Macaca fascicularis TBC1D15 TBC1 domain family member 15

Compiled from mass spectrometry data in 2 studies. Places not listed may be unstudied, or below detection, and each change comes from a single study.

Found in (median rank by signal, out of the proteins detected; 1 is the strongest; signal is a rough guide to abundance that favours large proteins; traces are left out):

- liver  rank 1600 of 4300 (1 study)
- spinal cord  rank 2300 of 5200 (1 study)
- cerebral cortex  rank 2900 of 5300 (1 study)